HEL-S-99n – Calreticulin, isoform CRA_b in Homo sapiens

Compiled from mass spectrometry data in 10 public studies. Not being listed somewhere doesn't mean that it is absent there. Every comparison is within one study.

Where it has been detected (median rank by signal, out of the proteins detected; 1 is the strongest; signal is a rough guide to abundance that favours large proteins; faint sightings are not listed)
hTERT-BJ-5ta fibroblasts | rank 5 of 2300 (1 study)
coronary artery smooth muscle cells | rank 50 of 3600 (2 studies, 49 to 50)
liver microtissues | rank 37 of 1300 (1 study)
craniopharyngioma | rank 83 of 5300 (1 study)
T2 cells | rank 95 of 4700 (1 study)
mitral valve | rank 77 of 780 (1 study)

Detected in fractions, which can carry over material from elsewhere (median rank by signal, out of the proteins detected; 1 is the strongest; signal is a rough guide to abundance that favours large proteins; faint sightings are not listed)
monocyte-derived macrophages, cell surface | rank 75 of 890 (1 study)
RPE-1 cells, culture medium | rank 82 of 410 (1 study)

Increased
interferon gamma (M1 polarisation) vs M-CSF-only control, in surface proteins of human monocyte-derived macrophages differentiated in culture from CD14+ blood monocytes: 2.4-fold (n=2)

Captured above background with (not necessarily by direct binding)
TLR7 probe vs IgG control, in streptavidin pull-downs of cell-surface proximity-labelled human MEL562 melanoma cells: 44-fold (n=3)